**CELE_Y63D3A.7 NADH dehydrogenase [ubiquinone] 1 alpha subcomplex subunit 2, Caenorhabditis elegans**

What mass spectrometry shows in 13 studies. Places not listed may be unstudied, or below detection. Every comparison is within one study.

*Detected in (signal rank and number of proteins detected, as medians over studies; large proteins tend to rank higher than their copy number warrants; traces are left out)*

  whole body	#360 of 5100 (3 studies, 250 to 420)
  whole organism	#740 of 3800 (3 studies, 230 to 910)
  intestine	#620 of 2100 (1 study)
  adult worm	#650 of 2100 (1 study)
  young adult	#1100 of 4900 (3 studies, 550 to 1400)
  dauer larva	#870 of 3100 (1 study)
  germline	#430 of 720 (1 study)
  gonad	#800 of 2500 (1 study)
  larva	#1000 of 3300 (1 study)

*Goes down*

  single whole adult Caenorhabditis elegans worms; adult day 10 vs adult day 1: 1.9x (n=10)
  single whole adult Caenorhabditis elegans worms; adult day 5 vs adult day 1: 1.7x (n=11)
  whole adult C. elegans worms; day 15 vs day 1 of adulthood, wild type: 1.8x (n=4)
  whole adult Caenorhabditis elegans worms fed E. coli HT115; adult day 12 vs adult day 2, both control RNAi: 1.5x (n=5)

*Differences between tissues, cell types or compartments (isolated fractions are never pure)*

  Caenorhabditis elegans; gonad vs intestine, single-worm tissue: 1.8x lower (n=6)
  Caenorhabditis elegans; gonad vs intestine, tissue pooled from five worms: 2.8x lower (n=4)
  Caenorhabditis elegans; gonad vs intestine: 2.2x lower (n=3)